# COL1A1 (Collagen alpha-1(I) chain preproprotein), Macaca mulatta

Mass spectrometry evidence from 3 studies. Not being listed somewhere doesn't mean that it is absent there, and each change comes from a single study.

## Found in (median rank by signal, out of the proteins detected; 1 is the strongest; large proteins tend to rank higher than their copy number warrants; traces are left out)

• cerebrospinal fluid [#85 of 750 (1 study)]

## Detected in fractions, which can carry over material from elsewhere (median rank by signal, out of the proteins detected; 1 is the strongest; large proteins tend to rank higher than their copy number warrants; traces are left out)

• prefrontal cortex, heat-stable fraction [#82 of 1200 (1 study)]

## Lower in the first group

• gestation day 110 vs day 85 — albumin-depleted amniotic fluid from pregnant rhesus macaques — 2.5x (n=7)
• gestation day 135 vs day 85 — albumin-depleted amniotic fluid from pregnant rhesus macaques — 4.4x (n=7)
• gestation day 135 vs day 110 — albumin-depleted amniotic fluid from pregnant rhesus macaques — 1.8x (n=7)